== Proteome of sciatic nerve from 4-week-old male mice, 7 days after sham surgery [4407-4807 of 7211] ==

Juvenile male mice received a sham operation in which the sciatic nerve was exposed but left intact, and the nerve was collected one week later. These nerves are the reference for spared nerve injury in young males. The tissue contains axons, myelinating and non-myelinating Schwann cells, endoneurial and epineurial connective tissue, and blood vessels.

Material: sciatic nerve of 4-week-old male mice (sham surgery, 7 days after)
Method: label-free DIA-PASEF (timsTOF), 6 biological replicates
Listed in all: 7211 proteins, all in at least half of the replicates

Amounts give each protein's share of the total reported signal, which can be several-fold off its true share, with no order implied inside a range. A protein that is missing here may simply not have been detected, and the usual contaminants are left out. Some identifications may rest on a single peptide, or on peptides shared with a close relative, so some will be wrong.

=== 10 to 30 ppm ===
Abca1 (Phospholipid-transporting ATPase ABCA1) [P41233]
Abcb10 (ATP-binding cassette sub-family B member 10, mitochondrial) [Q9JI39]
Abcb8 (Mitochondrial potassium channel ATP-binding subunit) [Q9CXJ4]
Ablim2 (Actin-binding LIM protein 2) [Q8BL65]
Ache (Acetylcholinesterase) [P21836]
Acsf3 (Malonate--CoA ligase ACSF3, mitochondrial) [Q3URE1]
Acss1 (Acetyl-coenzyme A synthetase 2-like, mitochondrial) [Q99NB1]
Ada (Adenosine deaminase) [P03958]
Adam11 (Disintegrin and metalloproteinase domain-containing protein 11) [Q9R1V4]
Adcy5/Adcy6 (Adenylate cyclase type 5) [P84309]
Afap1 (Actin filament-associated protein 1) [Q80YS6]
Agfg2 (Arf-GAP domain and FG repeat-containing protein 2) [Q80WC7]
Ahsa2 (Activator of 90 kDa heat shock protein ATPase homolog 2) [Q8N9S3]
Akap13 (A-kinase anchor protein 13) [E9Q394]
Akap8l (A-kinase anchor protein 8-like) [Q9R0L7]
Akap9 (A-kinase anchor protein 9) [Q70FJ1]
Aldh1b1 (Aldehyde dehydrogenase X, mitochondrial) [Q9CZS1]
Alg1 (Chitobiosyldiphosphodolichol beta-mannosyltransferase) [Q921Q3]
Alg9 (Alpha-1,2-mannosyltransferase ALG9) [Q8VDI9]
Alox5 (Polyunsaturated fatty acid 5-lipoxygenase) [P48999]
Ampd3 (AMP deaminase 3) [O08739]
Anapc4 (Anaphase-promoting complex subunit 4) [Q91W96]
Ankmy2 (Ankyrin repeat and MYND domain-containing protein 2) [Q3TPE9]
Ankrd40 (Ankyrin repeat domain-containing protein 40) [Q5SUE8]
Ankrd44 (Serine/threonine-protein phosphatase 6 regulatory ankyrin repeat subunit B) [B2RXR6]
Ankrd46 (Ankyrin repeat domain-containing protein 46) [Q8BTZ5]
Antxr1 (Anthrax toxin receptor 1) [Q9CZ52]
Ap3m2 (AP-3 complex subunit mu-2) [Q8R2R9]
Apom (Apolipoprotein M) [Q9Z1R3]
Arfip2 (Arfaptin-2) [Q8K221]
Arfrp1 (ADP-ribosylation factor-related protein 1) [Q8BXL7]
Arhgap44 (Rho GTPase-activating protein 44) [Q5SSM3]
Arl5a (ADP-ribosylation factor-like protein 5A) [Q80ZU0]
Armt1 (Damage-control phosphatase ARMT1) [A6H630]
Art4 (Ecto-ADP-ribosyltransferase 4) [Q9CRA0]
Arxes1/Arxes2 (Adipocyte-related X-chromosome expressed sequence 1) [C0HK79]
Atg16l1 (Autophagy-related protein 16-1) [Q8C0J2]
Atp2a3 (Sarcoplasmic/endoplasmic reticulum calcium ATPase 3) [Q64518]
B4gat1 (Beta-1,4-glucuronyltransferase 1) [Q8BWP8]
Bcas3 (BCAS3 microtubule associated cell migration factor) [Q8CCN5]
Bche (Cholinesterase) [Q03311]
Bcr (Breakpoint cluster region protein) [Q6PAJ1]
Bdh2 (Dehydrogenase/reductase SDR family member 6) [Q8JZV9]
Bmp1 (Bone morphogenetic protein 1) [P98063]
Brap (BRCA1-associated protein) [Q99MP8]
Btf3 (Transcription factor BTF3) [Q64152]
C2cd2 (C2 domain-containing protein 2) [E9Q3C1]
Ca4 (Carbonic anhydrase 4) [Q64444]
Cacnb3 (Voltage-dependent L-type calcium channel subunit beta-3) [P54285]
Camsap1 (Calmodulin-regulated spectrin-associated protein 1) [A2AHC3]
Ccdc134 (Coiled-coil domain-containing protein 134) [Q8C7V8]
Ccdc50 (Coiled-coil domain-containing protein 50) [Q810U5]
Ccz1 (Vacuolar fusion protein CCZ1 homolog) [Q8C1Y8]
Cd99 (CD99 antigen) [Q8VCN6]
Cdc73 (Parafibromin) [Q8JZM7]
Cdh11 (Cadherin-11) [P55288]
Cdkn2aip (CDKN2A-interacting protein) [Q8BI72]
Cep41 (Centrosomal protein of 41 kDa) [Q99NF3]
Cert1 (Ceramide transfer protein) [Q9EQG9]
Chadl (Chondroadherin-like protein) [E9Q7T7]
Cherp (Calcium homeostasis endoplasmic reticulum protein) [Q8CGZ0]
Chmp7 (Charged multivesicular body protein 7) [Q8R1T1]
Clcc1 (Chloride channel CLIC-like protein 1) [Q99LI2]
Clec2l (C-type lectin domain family 2 member L) [P0C7M9]
Clic6 (Chloride intracellular channel protein 6) [Q8BHB9]
Cmtm4 (CKLF-like MARVEL transmembrane domain-containing protein 4) [Q8CJ61]
Col26a1 (Collagen alpha-1(XXVI) chain) [Q91VF6]
Commd10 (COMM domain-containing protein 10) [Q8JZY2]
Coq5 (2-methoxy-6-polyprenyl-1,4-benzoquinol methylase, mitochondrial) [Q9CXI0]
Coq8a (Atypical kinase COQ8A, mitochondrial) [Q60936]
Cox15 (Heme A synthase COX15) [Q8BJ03]
Cox20 (Cytochrome c oxidase assembly protein COX20, mitochondrial) [Q9D7J4]
Cpsf4 (Cleavage and polyadenylation specificity factor subunit 4) [Q8BQZ5]
Creb1 (Cyclic AMP-responsive element-binding protein 1) [Q01147]
Creg1 (Protein CREG1) [O88668]
Crispld2 (Cysteine-rich secretory protein LCCL domain-containing 2) [Q8BZQ2]
Crppa (D-ribitol-5-phosphate cytidylyltransferase) [Q5RJG7]
Crtc3 (CREB-regulated transcription coactivator 3) [Q91X84]
Csnk1g2 (Casein kinase I isoform gamma-2) [Q8BVP5]
Ctu2 (Cytoplasmic tRNA 2-thiolation protein 2) [Q3U308]
Cyp27a1 (Sterol 26-hydroxylase, mitochondrial) [Q9DBG1]
Cyp2d11 (Cytochrome P450 2D11) [P24457]
D17h6s53e (Uncharacterized protein C6orf47 homolog) [Q9Z1R4]
Daglb (Diacylglycerol lipase-beta) [Q91WC9]
Ddx3y (ATP-dependent RNA helicase DDX3Y) [Q62095]
Dglucy (D-glutamate cyclase, mitochondrial) [Q8BH86]
Dhx30 (ATP-dependent RNA helicase DHX30) [Q99PU8]
Dlg4 (Disks large homolog 4) [Q62108]
Dmac1 (Distal membrane-arm assembly complex protein 1) [Q9CQ00]
Dmwd (Dystrophia myotonica WD repeat-containing protein) [Q08274]
Dnaaf5 (Dynein axonemal assembly factor 5) [B9EJR8]
Dnase2 (Deoxyribonuclease-2-alpha) [P56542]
Dock6 (Dedicator of cytokinesis protein 6) [Q8VDR9]
Dok2 (Docking protein 2) [O70469]
Drap1 (Dr1-associated corepressor) [Q9D6N5]
Edil3 (EGF-like repeat and discoidin I-like domain-containing protein 3) [O35474]
Eeig2 (EEIG family member 2) [Q8BQS4]
Eif1ax (Eukaryotic translation initiation factor 1A, X-chromosomal) [Q8BMJ3]
Elmod2 (ELMO domain-containing protein 2) [Q8BGF6]
Elp4 (Elongator complex protein 4) [Q9ER73]
Enpp3 (Ectonucleotide pyrophosphatase/phosphodiesterase family member 3) [Q6DYE8]
Ensa (Alpha-endosulfine) [P60840]
Epha2 (Ephrin type-A receptor 2) [Q03145]
Evi2b (Protein EVI2B) [Q8VD58]
Exosc5 (Exosome complex component RRP46) [Q9CRA8]
Exosc6 (Exosome complex component MTR3) [Q8BTW3]
Fads3 (Fatty acid desaturase 3) [Q9JJE7]
Fbxo42 (F-box only protein 42) [Q6PDJ6]
Fbxw8 (F-box/WD repeat-containing protein 8) [Q8BIA4]
Fdx2 (Ferredoxin-2, mitochondrial) [Q9CPW2]
Fermt1/Fermt2 (Fermitin family homolog 1) [P59113]
Fgf13 (Fibroblast growth factor 13) [P70377]
Fhit (Bis(5'-adenosyl)-triphosphatase) [O89106]
Filip1l (Filamin A-interacting protein 1-like) [Q6P6L0]
Fitm2 (Acyl-coenzyme A diphosphatase FITM2) [P59266]
Flrt3 (Leucine-rich repeat transmembrane protein FLRT3) [Q8BGT1]
Frmd6 (FERM domain-containing protein 6) [Q8C0V9]
Galnt12 (Polypeptide N-acetylgalactosaminyltransferase 12) [Q8BGT9]
Galnt17 (Polypeptide N-acetylgalactosaminyltransferase 17) [Q7TT15]
Ganc (Neutral alpha-glucosidase C) [Q8BVW0]
Gas1 (Growth arrest-specific protein 1) [Q01721]
Gas2 (Growth arrest-specific protein 2) [P11862]
Gatad2b (Transcriptional repressor p66-beta) [Q8VHR5]
Gbp6 (Guanylate-binding protein 6) [A0A0G2JDV3]
Gde1 (Glycerophosphodiester phosphodiesterase 1) [Q9JL56]
Ghdc (GH3 domain-containing protein) [Q99J23]
Golga4 (Golgin subfamily A member 4) [Q91VW5]
Gpaa1 (GPI-anchor transamidase component GPAA1) [Q9WTK3]
Gprc5b (G-protein coupled receptor family C group 5 member B) [Q923Z0]
Gsta3 (Glutathione S-transferase A3) [P30115]
Gstt2 (Glutathione S-transferase theta-2) [Q61133]
Gtf2a2 (Transcription initiation factor IIA subunit 2) [Q80ZM7]
Gucy1a1 (Guanylate cyclase soluble subunit alpha-1) [Q9ERL9]
Hacl1 (2-hydroxyacyl-CoA lyase 1) [Q9QXE0]
Hat1 (Histone acetyltransferase type B catalytic subunit) [Q8BY71]
Hccs (Holocytochrome c-type synthase) [P53702]
Hdhd3 (Haloacid dehalogenase-like hydrolase domain-containing protein 3) [Q9CYW4]
Hgfac (Hepatocyte growth factor activator serine protease) [Q9R098]
Hikeshi (Protein Hikeshi) [Q9DD02]
Hmgn5 (High mobility group nucleosome-binding domain-containing protein 5) [Q9JL35]
Homer3 (Homer protein homolog 3) [Q99JP6]
Hsbp1 (Heat shock factor-binding protein 1) [Q9CQZ1]
Idua (Alpha-L-iduronidase) [P48441]
Ifi203 (Interferon-activable protein 203) [O35368]
Ik (Protein Red) [Q9Z1M8]
Ikbkb (Inhibitor of nuclear factor kappa-B kinase subunit beta) [O88351]
Insr (Insulin receptor) [P15208]
Irak4 (Interleukin-1 receptor-associated kinase 4) [Q8R4K2]
Iscu (Iron-sulfur cluster assembly enzyme ISCU) [Q9D7P6]
Isy1 (Pre-mRNA-splicing factor ISY1 homolog) [Q69ZQ2]
Itm2a (Integral membrane protein 2A) [Q61500]
Itm2c (Integral membrane protein 2C) [Q91VK4]
Itpk1 (Inositol-tetrakisphosphate 1-kinase) [Q8BYN3]
Itsn2 (Intersectin-2) [Q9Z0R6]
Iws1 (Protein IWS1 homolog) [Q8C1D8]
Kif19 (Kinesin-like protein KIF19) [Q99PT9]
Kif3c (Kinesin-like protein KIF3C) [O35066]
Klhl22 (Kelch-like protein 22) [Q99JN2]
Kyat3 (Kynurenine--oxoglutarate transaminase 3) [Q71RI9]
Las1l (Ribosomal biogenesis protein LAS1L) [A2BE28]
Lemd3 (Inner nuclear membrane protein Man1) [Q9WU40]
Leo1 (RNA polymerase-associated protein LEO1) [Q5XJE5]
Leprot (Leptin receptor gene-related protein) [O89013]
Limk1 (LIM domain kinase 1) [P53668]
Lims2 (LIM and senescent cell antigen-like-containing domain protein 2) [Q91XD2]
Lman2l (VIP36-like protein) [P59481]
Lrrc40 (Leucine-rich repeat-containing protein 40) [Q9CRC8]
Lrrfip2 (Leucine-rich repeat flightless-interacting protein 2) [Q91WK0]
Lsm1 (U6 snRNA-associated Sm-like protein LSm1) [Q8VC85]
Ly86 (Lymphocyte antigen 86) [O88188]
Lyve1 (Lymphatic vessel endothelial hyaluronic acid receptor 1) [Q8BHC0]
Lyz1/Lyz2 (Lysozyme C-1) [P17897]
Mal2 (Protein MAL2) [Q8BI08]
Man1a2 (Mannosyl-oligosaccharide 1,2-alpha-mannosidase IB) [P39098]
Map3k5 (Mitogen-activated protein kinase kinase kinase 5) [O35099]
Map4k5 (Mitogen-activated protein kinase kinase kinase kinase 5) [Q8BPM2]
Mark3 (MAP/microtubule affinity-regulating kinase 3) [Q03141]
Max (Protein max) [P28574]
Mboat1 (Membrane-bound glycerophospholipid O-acyltransferase 1) [Q8BH98]
Mcm4 (DNA replication licensing factor MCM4) [P49717]
Mcm6 (DNA replication licensing factor MCM6) [P97311]
Mertk (Tyrosine-protein kinase Mer) [Q60805]
Mettl9 (Protein-L-histidine N-pros-methyltransferase) [Q9EPL4]
Mfsd1 (Lysosomal dipeptide transporter MFSD1) [Q9DC37]
Mib1 (E3 ubiquitin-protein ligase MIB1) [Q80SY4]
Micall2 (MICAL-like protein 2) [Q3TN34]
Mkln1 (Muskelin) [O89050]
Mlycd (Malonyl-CoA decarboxylase, mitochondrial) [Q99J39]
Mrpl1 (Large ribosomal subunit protein uL1m) [Q99N96]
Mrpl14 (Large ribosomal subunit protein uL14m) [Q9D1I6]
Mrpl39 (Large ribosomal subunit protein mL39) [Q9JKF7]
Mrpl46 (Large ribosomal subunit protein mL46) [Q9EQI8]
Mrpl47 (Large ribosomal subunit protein uL29m) [Q8K2Y7]
Mrpl58 (Large ribosomal subunit protein mL62) [Q8R035]
Mrps23 (Small ribosomal subunit protein mS23) [Q8VE22]
Mrps27 (Small ribosomal subunit protein mS27) [Q8BK72]
Mrps9 (Small ribosomal subunit protein uS9m) [Q9D7N3]
Msi2 (RNA-binding protein Musashi homolog 2) [Q920Q6]
Mt-Cyb (Cytochrome b) [P00158]
Mthfs (5-formyltetrahydrofolate cyclo-ligase) [Q9D110]
Mup11/Mup17/Mup18/… (Major urinary protein 11) [P04938]
Mvb12a (Multivesicular body subunit 12A) [Q78HU3]
Naa20 (N-alpha-acetyltransferase 20) [P61600]
Ncf4 (Neutrophil cytosol factor 4) [P97369]
Nckipsd (NCK-interacting protein with SH3 domain) [Q9ESJ4]
Ndufaf6 (NADH dehydrogenase (ubiquinone) complex I, assembly factor 6) [A2AIL4]
Nelfb (Negative elongation factor B) [Q8C4Y3]
Nemf (Ribosome quality control complex subunit NEMF) [Q8CCP0]
Nfatc2 (Nuclear factor of activated T-cells, cytoplasmic 2) [Q60591]
Ngp (Neutrophilic granule protein) [O08692]
Nipa1 (Magnesium transporter NIPA1) [Q8BHK1]
Nol9 (Polynucleotide 5'-hydroxyl-kinase NOL9) [Q3TZX8]
Nr2f1/Nr2f2 (COUP transcription factor 1) [Q60632]
Nrip2 (Nuclear receptor-interacting protein 2) [Q9JHR9]
Nudcd3 (NudC domain-containing protein 3) [Q8R1N4]
Nup188 (Nucleoporin NUP188) [Q6ZQH8]
Nup37 (Nucleoporin Nup37) [Q9CWU9]
Nxf1 (Nuclear RNA export factor 1) [Q99JX7]
Oaf (Out at first protein homolog) [Q8QZR4]
Obsl1 (Obscurin-like protein 1) [D3YYU8]
Ocrl (Inositol polyphosphate 5-phosphatase OCRL) [Q6NVF0]
Optn (Optineurin) [Q8K3K8]
Osbpl11 (Oxysterol-binding protein-related protein 11) [Q8CI95]
Osbpl5/Osbpl8 (Oxysterol-binding protein-related protein 5) [Q9ER64]
Oscp1 (Protein OSCP1) [Q8BHW2]
Pag1 (Phosphoprotein associated with glycosphingolipid-enriched microdomains 1) [Q3U1F9]
Pam (Peptidyl-glycine alpha-amidating monooxygenase) [P97467]
Pamr1 (Inactive serine protease PAMR1) [Q8BU25]
Papln (Papilin) [Q9EPX2]
Papola (Poly(A) polymerase alpha) [Q61183]
Paqr4 (Progestin and adipoQ receptor family member 4) [Q9JJE4]
Parn (Poly(A)-specific ribonuclease PARN) [Q8VDG3]
Parp12 (Protein mono-ADP-ribosyltransferase PARP12) [Q8BZ20]
Parp9 (Protein mono-ADP-ribosyltransferase PARP9) [Q8CAS9]
Parvb (Beta-parvin) [Q9ES46]
Pawr (PRKC apoptosis WT1 regulator protein) [Q925B0]
Pcid2 (PCI domain-containing protein 2) [Q8BFV2]
Pcmtd1 (Protein-L-isoaspartate O-methyltransferase domain-containing protein 1) [P59913]
Pdxp (Chronophin) [P60487]
Pdzd11 (PDZ domain-containing protein 11) [Q9CZG9]
Pdzd8 (PDZ domain-containing protein 8) [B9EJ80]
Peak1 (Inactive tyrosine-protein kinase PEAK1) [Q69Z38]
Pex3 (Peroxisomal biogenesis factor 3) [Q9QXY9]
Pex5 (Peroxisomal targeting signal 1 receptor) [O09012]
Pgap1 (GPI inositol-deacylase) [Q3UUQ7]
Pgm5 (Phosphoglucomutase-like protein 5) [Q8BZF8]
Phkb (Phosphorylase b kinase regulatory subunit beta) [Q7TSH2]
Pi4kb (Phosphatidylinositol 4-kinase beta) [Q8BKC8]
Pld1 (Phospholipase D1) [Q9Z280]
Plekhf2 (Pleckstrin homology domain-containing family F member 2) [Q91WB4]
Plekhm2 (Pleckstrin homology domain-containing family M member 2) [Q80TQ5]
Plscr4 (Phospholipid scramblase 4) [P58196]
Pnpla2 (Patatin-like phospholipase domain-containing protein 2) [Q8BJ56]
Pnpla7 (Patatin-like phospholipase domain-containing protein 7) [A2AJ88]
Ppef1 (Serine/threonine-protein phosphatase with EF-hands 1) [O35655]
Ppp2r1b (Serine/threonine-protein phosphatase 2A 65 kDa regulatory subunit A beta isoform) [Q7TNP2]
Ppt2 (Lysosomal thioesterase PPT2) [O35448]
Prex1 (Phosphatidylinositol 3,4,5-trisphosphate-dependent Rac exchanger 1 protein) [Q69ZK0]
Prkci (Protein kinase C iota type) [Q62074]
Prmt9 (Protein arginine N-methyltransferase 9) [Q3U3W5]
Prpf38a (Pre-mRNA-splicing factor 38A) [Q4FK66]
Prpf4b
Prrc2a (Protein PRRC2A) [Q7TSC1]
Prrt2 (Proline-rich transmembrane protein 2) [E9PUL5]
Psmg2 (Proteasome assembly chaperone 2) [Q9EST4]
Ptbp2 (Polypyrimidine tract-binding protein 2) [Q91Z31]
Ptk7 (Inactive tyrosine-protein kinase 7) [Q8BKG3]
Ptp4a2 (Protein tyrosine phosphatase type IVA 2) [O70274]
Ptpn12 (Tyrosine-protein phosphatase non-receptor type 12) [P35831]
Ptprs (Receptor-type tyrosine-protein phosphatase S) [B0V2N1]
Pum1 (Pumilio homolog 1) [Q80U78]
Pxk (PX domain-containing protein kinase-like protein) [Q8BX57]
Rab28 (Ras-related protein Rab-28) [Q99KL7]
Rab3il1 (Guanine nucleotide exchange factor for Rab-3A) [Q8VDV3]
Rab7b (Ras-related protein Rab-7b) [Q8VEA8]
Rabep2 (Rab GTPase-binding effector protein 2) [Q91WG2]
Radil (Ras-associating and dilute domain-containing protein) [Q69Z89]
Ralgapa1 (Ral GTPase-activating protein subunit alpha-1) [Q6GYP7]
Rasa4 (Ras GTPase-activating protein 4) [Q6PFQ7]
Rbfox1/Rbfox2 (RNA binding protein fox-1 homolog 1) [Q9JJ43]
Rbm15 (RNA-binding protein 15) [Q0VBL3]
Rbm28 (RNA-binding protein 28) [Q8CGC6]
Reep2 (Receptor expression-enhancing protein 2) [Q8VCD6]
Relch (RAB11-binding protein RELCH) [Q148V7]
Rhbdf1 (Inactive rhomboid protein 1) [Q6PIX5]
Rmc1 (Regulator of MON1-CCZ1 complex) [Q8VC42]
Rnf25 (E3 ubiquitin-protein ligase RNF25) [Q9QZR0]
Rpap3 (RNA polymerase II-associated protein 3) [Q9D706]
Rpl32-ps (Putative large ribosomal subunit protein eL32') [P17932]
Rps6kb2 (Ribosomal protein S6 kinase beta-2) [Q9Z1M4]
Rptor (Regulatory-associated protein of mTOR) [Q8K4Q0]
Rtf1 (RNA polymerase-associated protein RTF1 homolog) [A2AQ19]
Rusf1 (RUS family member 1) [Q91W34]
Samsn1/Sash1 (SAM domain-containing protein SAMSN-1) [P57725]
Scara3 (Scavenger receptor class A member 3) [Q8C850]
Scly (Selenocysteine lyase) [Q9JLI6]
Scyl2 (SCY1-like protein 2) [Q8CFE4]
Sema6d (Semaphorin-6D) [Q76KF0]
Sepsecs (O-phosphoseryl-tRNA(Sec) selenium transferase) [Q6P6M7]
Sfrp1 (Secreted frizzled-related protein 1) [Q8C4U3]
Sgpp1 (Sphingosine-1-phosphate phosphatase 1) [Q9JI99]
Sh3d19 (SH3 domain-containing protein 19) [Q91X43]
Shc1 (SHC-transforming protein 1) [P98083]
Shoc2 (Leucine-rich repeat protein SHOC-2) [O88520]
Sik3 (Serine/threonine-protein kinase SIK3) [Q6P4S6]
Sil1 (Nucleotide exchange factor SIL1) [Q9EPK6]
Sipa1l2 (Signal-induced proliferation-associated 1-like protein 2) [Q80TE4]
Slain2 (SLAIN motif-containing protein 2) [Q8CI08]
Slc22a3 (Solute carrier family 22 member 3) [Q9WTW5]
Slc25a25 (Mitochondrial adenyl nucleotide antiporter SLC25A25) [A2ASZ8]
Slc27a3 (Long-chain fatty acid transport protein 3) [O88561]
Slc41a3 (Solute carrier family 41 member 3) [Q921R8]
Slit3 (Slit homolog 3 protein) [Q9WVB4]
Smad2/Smad3 (Mothers against decapentaplegic homolog 2) [Q62432]
Smad4 (Mothers against decapentaplegic homolog 4) [P97471]
Smc2 (Structural maintenance of chromosomes protein 2) [Q8CG48]
Smco3 (Single-pass membrane and coiled-coil domain-containing protein 3) [Q8BQM7]
Smpd3 (Sphingomyelin phosphodiesterase 3) [Q9JJY3]
Smpd4 (Sphingomyelin phosphodiesterase 4) [Q6ZPR5]
Sms (Spermine synthase) [P97355]
Smyd5 (Protein-lysine N-trimethyltransferase SMYD5) [Q3TYX3]
Snapin (SNARE-associated protein Snapin) [Q9Z266]
Snph (Syntaphilin) [Q80U23]
Snx15 (Sorting nexin-15) [Q91WE1]
Snx32/Snx6 (Sorting nexin-32) [Q80ZJ7]
Soat1 (Sterol O-acyltransferase 1) [Q61263]
Sox10 (Transcription factor SOX-10) [Q04888]
Spacdr
Sparcl1 (SPARC-like protein 1) [P70663]
Specc1 (Cytospin-B) [Q5SXY1]
Spg7 (Mitochondrial inner membrane m-AAA protease component paraplegin) [Q3ULF4]
Spryd4 (SPRY domain-containing protein 4) [Q91WK1]
Srpk2 (SRSF protein kinase 2) [O54781]
Srpx (Sushi-repeat-containing protein SRPX) [Q9R0M3]
St6gal1 (Beta-galactoside alpha-2,6-sialyltransferase 1) [Q64685]
Stat5b (Signal transducer and activator of transcription 5B) [P42232]
Stn1 (CST complex subunit STN1) [Q8K2X3]
Stx17 (Syntaxin-17) [Q9D0I4]
Surf6 (Surfeit locus protein 6) [P70279]
Sympk (Symplekin) [Q80X82]
Sync (Syncoilin) [Q9EPM5]
Syt2 (Synaptotagmin-2) [P46097]
Tango2 (Transport and Golgi organization 2 homolog) [P54797]
Tars3 (Threonine--tRNA ligase 2, cytoplasmic) [Q8BLY2]
Tatdn1 (Deoxyribonuclease TATDN1) [Q6P8M1]
Tbc1d10a (TBC1 domain family member 10A) [P58802]
Tbc1d23 (TBC1 domain family member 23) [Q8K0F1]
Tbc1d24 (TBC1 domain family member 24) [Q3UUG6]
Tbc1d2b (TBC1 domain family member 2B) [Q3U0J8]
Tbc1d8b (TBC1 domain family member 8B) [A3KGB4]
Tbck (TBC domain-containing protein kinase-like protein) [Q8BM85]
Tbl1xr1 (F-box-like/WD repeat-containing protein TBL1XR1) [Q8BHJ5]
Tbrg4 (FAST kinase domain-containing protein 4) [Q91YM4]
Tex2 (Testis-expressed protein 2) [Q6ZPJ0]
Tgfb1i1 (Transforming growth factor beta-1-induced transcript 1 protein) [Q62219]
Thoc2 (THO complex subunit 2) [B1AZI6]
Thoc6 (THO complex subunit 6 homolog) [Q5U4D9]
Thyn1 (Thymocyte nuclear protein 1) [Q91YJ3]
Tmem104 (Transmembrane protein 104) [Q3TB48]
Tmem126a (Transmembrane protein 126A) [Q9D8Y1]
Tmem260 (Protein O-mannosyl-transferase TMEM260) [Q8BMD6]
Tmem41b (Transmembrane protein 41B) [Q8K1A5]
Tmem63a (Mechanosensitive cation channel TMEM63A) [Q91YT8]
Tmem63b (Mechanosensitive cation channel TMEM63B) [Q3TWI9]
Tnfaip8 (Tumor necrosis factor alpha-induced protein 8) [Q921Z5]
Tor1a (Torsin-1A) [Q9ER39]
Tor1b (Torsin-1B) [Q9ER41]
Tp53bp1 (TP53-binding protein 1) [P70399]
Trabd (TraB domain-containing protein) [Q99JY4]
Trappc9 (Trafficking protein particle complex subunit 9) [Q3U0M1]
Trex1 (Three-prime repair exonuclease 1) [Q91XB0]
Trim16 (Tripartite motif-containing protein 16) [Q99PP9]
Trio (Triple functional domain protein) [Q0KL02]
Trip6 (Thyroid receptor-interacting protein 6) [Q9Z1Y4]
Tspan9 (Tetraspanin-9) [Q8BJU2]
Ttc39c (Tetratricopeptide repeat protein 39C) [Q8VE09]
Ttc5 (Tetratricopeptide repeat protein 5) [Q99LG4]
Tubgcp2 (Gamma-tubulin complex component 2) [Q921G8]
Txnl4a (Thioredoxin-like protein 4A) [P83877]
Ubac2 (Ubiquitin-associated domain-containing protein 2) [Q8R1K1]
Ubr1 (E3 ubiquitin-protein ligase UBR1) [O70481]
Ubtd1/Ubtd2 (Ubiquitin domain-containing protein 1) [Q91WB7]
Unk (RING finger protein unkempt homolog) [Q8BL48]
Uprt (Uracil phosphoribosyltransferase homolog) [B1AVZ0]
Uros (Uroporphyrinogen-III synthase) [P51163]
Usp25 (Ubiquitin carboxyl-terminal hydrolase 25) [P57080]
Vamp4 (Vesicle-associated membrane protein 4) [O70480]
Vash1 (Tubulinyl-Tyr carboxypeptidase 1) [Q8C1W1]
Vit (Vitrin) [Q8VHI5]
Vps41 (Vacuolar protein sorting-associated protein 41 homolog) [Q5KU39]
Vti1a (Vesicle transport through interaction with t-SNAREs homolog 1A) [O89116]
Wdr47 (WD repeat-containing protein 47) [Q8CGF6]
Wwp2 (NEDD4-like E3 ubiquitin-protein ligase WWP2) [Q9DBH0]
Xpo4 (Exportin-4) [Q9ESJ0]
Xpot (Exportin-T) [Q9CRT8]
Xrcc5 (X-ray repair cross-complementing protein 5) [P27641]
Xrn1 (5'-3' exoribonuclease 1) [P97789]
Yap1 (Transcriptional coactivator YAP1) [P46938]
Ythdf3 (YTH domain-containing family protein 3) [Q8BYK6]
Zbtb20 (Zinc finger and BTB domain-containing protein 20) [Q8K0L9]
Zdhhc17 (Palmitoyltransferase ZDHHC17) [Q80TN5]